Proliferation marker protein Ki-67 (MKI67) in Homo sapiens (entries 1 to 258 of 1810)

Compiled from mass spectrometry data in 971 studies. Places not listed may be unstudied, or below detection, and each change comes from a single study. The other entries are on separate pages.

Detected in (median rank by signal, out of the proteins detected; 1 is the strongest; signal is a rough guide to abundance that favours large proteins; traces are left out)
RC-K8 cells — #9 of 7800 (1 study)
1BR3-hTERT cells — #9 of 7400 (1 study)
ovarian clear cell carcinoma cells — #10 of 6100 (1 study)
NCI-H929 cells — #15 of 8500 (1 study)
SNU-C5 cells (Homo sapiens with Escherichia coli) — #19 of 9100 (1 study)
SNU-C5 cells — #18 of 8000 (1 study)
embryoid bodies — #20 of 7200 (1 study)
NALM-6 cells — #29 of 8100 (1 study)
JJN-3 cells — #32 of 8400 (1 study)
A549 cells (Homo sapiens with Simian adenovirus Y25 with Severe acute respiratory syndrome coronavirus 2) — #30 of 6400 (1 study)
HaCaT cells (Homo sapiens with Human alphaherpesvirus 1) — #30 of 5800 (1 study)
cervical squamous cell carcinoma cells — #36 of 6300 (1 study)
MEL202 R625G-DEG cells — #41 of 7900 (1 study)
KBM-7 cells — #44 of 7500 (1 study)
MDA-MB-231-LM2 cells — #39 of 5600 (1 study)
T2 cells — #36 of 4700 (1 study)
fibroblasts (Homo sapiens with Human betaherpesvirus 5) — #53 of 6900 (1 study)
OCI-Ly1 cells — #59 of 7900 (1 study)
K029A cells — #55 of 6600 (1 study)
renal proximal tubular epithelial cells (Homo sapiens with BK polyomavirus) — #59 of 7500 (1 study)
SNU-423 cells — #57 of 6600 (1 study)
GP2d cells — #59 of 6200 (1 study)
HK-2 cells (Homo sapiens with Severe acute respiratory syndrome coronavirus 2) — #54 of 4300 (1 study)
NCI-H1568 cells — #70 of 7200 (1 study)
renal proximal tubular epithelial cells — #73 of 7500 (1 study)
fibroblasts (Homo sapiens with Murine respirovirus) — #72 of 7300 (1 study)
embryonic stem cells — #81 of 7100 (6 studies, 19 to 2200)
cancer cell lines — #90 of 6900 (2 studies, 45 to 130)
MCF7 and T47D cells — #93 of 7400 (1 study)
KYSE-270 cells — #100 of 8300 (1 study)
Huh7 cells (Homo sapiens with MERS coronavirus) — #99 of 6900 (1 study)
BT-20 cells — #110 of 8100 (1 study)
Huh7 cells (Homo sapiens with Severe acute respiratory syndrome coronavirus 2) — #100 of 5900 (2 studies, 80 to 120)
HFFF2 cells (Homo sapiens with Human betaherpesvirus 5) — #110 of 6800 (1 study)
KMS-34 cells — #92 of 4700 (1 study)
293T cells (Homo sapiens with Severe acute respiratory syndrome coronavirus 2) — #120 of 7600 (1 study)
CHME3 cells — #84 of 3800 (1 study)
cultured breast cell line — #120 of 6900 (1 study)
A549-hACE2 cells (Homo sapiens with Severe acute respiratory syndrome coronavirus 2) — #120 of 6700 (1 study)
osteosarcoma cells — #120 of 7100 (1 study)
RD cells (Homo sapiens with Enterovirus A71) — #75 of 2600 (1 study)
1321N1 cells — #160 of 11000 (1 study)
Huh7 cells (Homo sapiens with SARS coronavirus) — #120 of 6500 (1 study)
A549-hACE2 cells — #130 of 6700 (1 study)
OCI cells — #84 of 2900 (1 study)
urothelial tumoroids — #97 of 3800 (1 study)
AC16 cells (Homo sapiens with Severe acute respiratory syndrome coronavirus 2) — #100 of 4400 (1 study)
luminal progenitor cells — #120 of 5800 (1 study)
HLE-B3 cells — #110 of 4600 (1 study)
SU.86.86 cells — #150 of 7900 (1 study)
U1 cells (Homo sapiens with Human immunodeficiency virus 1) — #130 of 6400 (1 study)
TEX cells — #140 of 6800 (1 study)
lymphoblastoid cells — #100 of 3600 (2 studies, 81 to 120)
D283 Med cells — #170 of 9600 (1 study)
HFFF-TERT fibroblasts (Homo sapiens with Human betaherpesvirus 5) — #150 of 7000 (2 studies, 140 to 160)
LS1034 cells — #160 of 7900 (1 study)
Flp-In T-REx 293 cells — #170 of 8300 (1 study)
C-28/I2 cells — #120 of 3800 (1 study)
Burkitt lymphoma tumor — #140 of 4900 (1 study)
HFFF-TERT fibroblasts (Homo sapiens with Vaccinia virus) — #170 of 6900 (2 studies, 85 to 250)
BeWo b30 cells — #130 of 4000 (1 study)
foreskin fibroblasts — #180 of 7200 (1 study)
SK-N-BE(2) cells (Homo sapiens with Human alphaherpesvirus 3) — #160 of 5600 (1 study)
naive pluripotent stem cells — #150 of 4300 (1 study)
urothelial cells — #200 of 7500 (1 study)
urothelial cells (Homo sapiens with BK polyomavirus) — #200 of 7500 (1 study)
SW480 and SW620 cells — #150 of 3700 (1 study)
HFFF-TERT fibroblasts — #210 of 6900 (2 studies, 96 to 320)
MDA-MB-468 cells — #190 of 5600 (5 studies, 73 to 1900)
giant cell tumor of bone cells — #220 of 7000 (1 study)
Caco-2 cells (Homo sapiens with Severe acute respiratory syndrome coronavirus 2) — #190 of 5100 (4 studies, 130 to 280)
RS4;11 cells — #210 of 5800 (1 study)
stem cell-derived cerebral organoids — #210 of 5600 (1 study)
HPB-ALL cells — #160 of 3200 (1 study)
HEL92.1.7 cells — #230 of 5800 (1 study)
activated CD4+ T cells — #180 of 3400 (1 study)
A549 cells (Homo sapiens with Human adenovirus C serotype 5) — #230 of 5600 (1 study)
mammary epithelial and breast cancer cell lines — #200 of 4300 (1 study)
PLB-985 cells — #240 of 5900 (1 study)
LM2 cells — #270 of 7400 (1 study)
MDA-MB-435 cells — #140 of 2000 (1 study)
HaCaT cells — #240 of 5800 (5 studies, 20 to 1200)
KG-1 cells — #250 of 6000 (1 study)
gastric cancer cell lines — #280 of 7500 (1 study)
KM12L4a cells — #240 of 5600 (1 study)
fibroblasts (Homo sapiens with human cytomegalovirus) — #260 of 6600 (1 study)
OCI-AML5 cells — #250 of 5900 (1 study)
Kasumi-1 cells — #240 of 5000 (2 studies, 98 to 370)
Patu-T cells — #170 of 2800 (1 study)
ERα-CALUX cells — #240 of 4700 (1 study)
bone marrow mesenchymal stem cells — #290 of 7100 (1 study)
bone marrow plasma cells — #270 of 5900 (1 study)
U937 cells — #250 of 5400 (6 studies, 2 to 1300)
SF188 cells — #180 of 2800 (1 study)
cultured cancer cells — #320 of 8300 (1 study)
PL-21 cells — #260 of 5700 (1 study)
451Lu cells — #230 of 4000 (1 study)
ML-2 cells — #280 of 5800 (1 study)
SD-1 cells — #280 of 5700 (1 study)
Calu-3 cells (Homo sapiens with Severe acute respiratory syndrome coronavirus 2) — #320 of 7400 (3 studies, 100 to 3600)
SUIT-2.028 cells — #160 of 1700 (1 study)
COR-L24 cells — #350 of 8500 (1 study)
HAP1 cells — #330 of 7100 (10 studies, middle half 17 to 580)
OMM2.3 cells — #230 of 3300 (1 study)
SCC13 cells — #260 of 4400 (1 study)
Hep3B2.1-7 cells — #320 of 6600 (1 study)
T-REx-293 cells — #340 of 7100 (2 studies, 220 to 450)
TIG-3 cells — #340 of 6700 (1 study)
KG-1a cells — #320 of 6000 (1 study)
HCT116 cells — #310 of 5400 (32 studies, middle half 110 to 540)
RPTEC/TERT1 cells — #270 of 4000 (1 study)
SeAx cells — #250 of 3500 (1 study)
SIG-M5 cells — #330 of 5800 (1 study)
urothelial tumor cells — #260 of 3700 (1 study)
HCCLM3 cells — #330 of 5800 (1 study)
NB1 cells — #400 of 8300 (2 studies, 24 to 770)
frontal lobe — #240 of 3000 (1 study)
tumor pericytes — #330 of 5600 (1 study)
SK-MEL-28 cells — #370 of 7000 (2 studies, 220 to 520)
A375R cells — #350 of 5600 (1 study)
iPS cells — #270 of 3400 (5 studies, 130 to 740)
MOLT-16 cells — #270 of 3400 (1 study)
RKO cells — #340 of 5200 (9 studies, middle half 240 to 450)
P12-ICHIKAWA cells — #270 of 3300 (1 study)
N/TERT-1 keratinocytes — #400 of 6900 (1 study)
A549 cells (Homo sapiens with Influenza B virus) — #350 of 5300 (1 study)
MCF7-TR cells — #180 of 1300 (1 study)
Hs 578T cells — #390 of 5600 (2 studies, 210 to 570)
SKM-1 cells — #410 of 6000 (1 study)
WPMY-1 cells — #300 of 3100 (1 study)
U2OS cells — #390 of 5400 (17 studies, middle half 220 to 950)
RPMI-8226 cells — #420 of 6200 (2 studies, 320 to 520)
KM12 cells — #400 of 5500 (2 studies, 270 to 530)
bronchoalveolar lavage fluid (Homo sapiens with Severe acute respiratory syndrome coronavirus 2) — #150 of 720 (1 study)
MO3.13 cells — #230 of 1700 (3 studies, 110 to 1200)
MDA-MB-231 cells — #400 of 4600 (36 studies, middle half 230 to 1300)
neuroblastoma cells — #360 of 3800 (1 study)
fibroblasts — #480 of 6800 (5 studies, 74 to 3200)
SKOV3-IP1 cells — #470 of 6300 (1 study)
ES-2 cells — #410 of 4800 (1 study)
UT-7 cells — #460 of 5900 (1 study)
OKF6/TERT1 cells — #390 of 4100 (1 study)
A549-ACE2 cells — #470 of 5700 (3 studies, 39 to 2000)
EOL-1 cells — #480 of 5900 (1 study)
Caco-2 cells — #460 of 5200 (5 studies, 170 to 2100)
SET-2 cells — #490 of 5900 (1 study)
iPSC-derived neuronal cells — #560 of 7600 (1 study)
CD8+ CAR-T cells — #510 of 6400 (1 study)
hTERT RPE-1 cells — #540 of 7100 (3 studies, 330 to 3400)
A549-ACE2 cells (Homo sapiens with Severe acute respiratory syndrome coronavirus 2) — #490 of 5700 (3 studies, 75 to 2200)
A673 cells — #500 of 5900 (2 studies, 300 to 700)
HT-1080 cells — #510 of 6200 (4 studies, 150 to 1100)
induced pluripotent stem cells — #560 of 7300 (17 studies, middle half 310 to 1300)
MM6 cells — #500 of 5900 (1 study)
A549 cells (Homo sapiens with Influenza A virus) — #560 of 7100 (4 studies, 220 to 2900)
HUVEC-CS cells — #520 of 5900 (1 study)
HBEC3-KT cells — #460 of 4600 (1 study)
Mono-Mac-6 cells — #530 of 6000 (1 study)
TT cells — #620 of 8100 (1 study)
PEER cells — #410 of 3400 (1 study)
143B cells — #480 of 4500 (1 study)
osteoblasts — #600 of 7100 (1 study)
LNCaP AI cells — #590 of 6700 (1 study)
CuFi-5 cells — #440 of 3700 (1 study)
A549 cells (Homo sapiens with Severe acute respiratory syndrome coronavirus 2) — #470 of 4100 (4 studies, 220 to 1400)
bladder cancer cell lines — #510 of 4900 (1 study)
iPSC-derived astrocytes (Homo sapiens with JC polyomavirus) — #640 of 7600 (1 study)
SW480 cells — #600 of 6500 (9 studies, middle half 260 to 1000)
tumor — #580 of 6200 (1 study)
A375 cells — #560 of 5600 (14 studies, middle half 340 to 1500)
HFF-1 cells (Homo sapiens with Human betaherpesvirus 5) — #530 of 5100 (1 study)
BxPC-3 cells — #430 of 3400 (2 studies, 430 to 440)
LS180 cells — #780 of 11000 (1 study)
Huh7 cells — #660 of 7300 (10 studies, middle half 460 to 1300)
293T cells — #560 of 5400 (2 studies, 110 to 1000)
kidney organoids — #510 of 4200 (1 study)
colon cancer cells — #610 of 6100 (1 study)
HMC3 cells — #710 of 8100 (2 studies, 330 to 1100)
HEK293 Flp-In cells — #730 of 8400 (1 study)
PNT1A cells — #580 of 5300 (1 study)
THP-1 cells (Homo sapiens with Semliki Forest virus) — #570 of 4900 (1 study)
BT-549 cells — #620 of 5900 (4 studies, 150 to 1000)
NCM460 cells — #300 of 1300 (1 study)
Ewing sarcoma xenograft tumors (Homo sapiens with Mus musculus) — #620 of 5600 (1 study)
NB4 cells — #580 of 4900 (2 studies, 310 to 850)
CD3+ T cells — #470 of 3100 (1 study)
CD4+ T cells — #610 of 5200 (4 studies, 180 to 1100)
induced regulatory T cells — #500 of 3500 (1 study)
SK-OV-3 cells — #570 of 4400 (2 studies, 330 to 810)
HSC-6 cells — #490 of 3200 (1 study)
T24 cells — #650 of 5700 (3 studies, 100 to 910)
MAST109 cells — #810 of 8700 (1 study)
OVSAHO cells — #610 of 5000 (1 study)
ChiPS4 cells — #540 of 3900 (1 study)
A1847 cells — #580 of 4400 (1 study)
A549 cells — #690 of 6300 (28 studies, middle half 300 to 1600)
MIA PaCa-2 cells — #660 of 5600 (10 studies, middle half 290 to 1100)
CCRF-CEM cells — #540 of 3600 (1 study)
Capan-2 cells — #630 of 4900 (1 study)
LM3 cells — #660 of 5300 (1 study)
ACH-3P cells — #460 of 2600 (1 study)
iPSC-derived neural cells — #830 of 8300 (1 study)
OVCAR-8 cells — #740 of 6300 (2 studies, 53 to 1400)
OCI-AML2 cells — #690 of 5200 (2 studies, 210 to 1200)
JHOC-5 cells — #790 of 6900 (2 studies, 650 to 920)
SEM cells — #860 of 8100 (1 study)
MD55A3 cells — #840 of 7700 (1 study)
SK-MEL-147 cells — #860 of 8000 (1 study)
T-ALL cells — #670 of 4800 (2 studies, 76 to 1300)
neural progenitor cells — #830 of 7300 (3 studies, 730 to 2400)
JSQ-3 cells — #560 of 3300 (1 study)
KCNR cells — #910 of 8700 (1 study)
CaOV3 cells — #690 of 5000 (1 study)
U-87 MG cells — #870 of 7900 (2 studies, 740 to 1000)
MCF10A cells — #780 of 6300 (7 studies, 150 to 2100)
ABC-1 cells — #570 of 3300 (1 study)
CD34+ hematopoietic stem/progenitor cells — #840 of 7000 (1 study)
Jurkat cells — #750 of 5600 (19 studies, middle half 340 to 1300)
dermal microvascular endothelial cells — #820 of 6700 (2 studies, 480 to 1200)
HEK293 cells — #780 of 6000 (45 studies, middle half 290 to 1500)
Panc-1 cells — #800 of 6200 (6 studies, 330 to 1300)
pericytes (Homo sapiens with Severe acute respiratory syndrome coronavirus 2) — #820 of 6500 (1 study)
synovial fibroblasts — #470 of 2200 (1 study)
low-density neutrophils — #580 of 3200 (1 study)
SUM159PT cells — #770 of 5600 (6 studies, 40 to 4200)
HEK293T cells — #760 of 5400 (41 studies, middle half 340 to 1300)
breast — #790 of 5900 (1 study)
mesenchymal stem cells — #870 of 6900 (2 studies, 550 to 1200)
breast cell lines — #510 of 2300 (1 study)
pancreatic cancer cells — #840 of 6300 (3 studies, 250 to 2700)
OVCAR-3 cells — #990 of 8700 (2 studies, 800 to 1200)
pericytes (Homo sapiens with Human immunodeficiency virus 1 with Severe acute respiratory syndrome coronavirus 2) — #870 of 6500 (1 study)
BLM cells — #950 of 7700 (1 study)
H1299 cells — #920 of 7300 (3 studies, 460 to 2300)
trophectoderm-like cells — #1000 of 8600 (1 study)
DKFZ-BT66 cells — #820 of 5700 (1 study)
OV231 cells — #920 of 7200 (1 study)
Ishikawa cells — #800 of 5400 (2 studies, 86 to 1500)
GAMG cells — #920 of 7000 (2 studies, 440 to 1400)
lymphoma cell lines — #1000 of 9100 (1 study)
SK-BR-3 cells — #820 of 5600 (3 studies, 250 to 2200)
U251 cells — #830 of 5400 (3 studies, 640 to 2500)
NT2 cells — #890 of 6100 (2 studies, 680 to 1100)
Expi293F cells — #670 of 3400 (1 study)
DLD-1 cells — #780 of 4600 (7 studies, 300 to 2300)
SW620 cells — #940 of 6500 (5 studies, 240 to 1600)
H4 cells — #830 of 5100 (1 study)
HD-MB03 cells — #770 of 4300 (2 studies, 360 to 1200)
IGROV1 cells — #840 of 5200 (1 study)
KM12SM cells — #950 of 6700 (1 study)
intrahepatic cholangiocarcinoma cell lines — #610 of 2700 (1 study)
MelJuSo cells — #840 of 5000 (2 studies, 660 to 1000)
NIH:OVCAR-3 cells — #830 of 4900 (1 study)
C1R cells — #560 of 2200 (1 study)
HT-29 cells — #1000 of 7100 (6 studies, 9 to 2200)
HPAF-II cells — #710 of 3400 (2 studies, 380 to 1000)
enteroids — #980 of 6300 (1 study)
OE33 cells — #840 of 4600 (2 studies, 180 to 1500)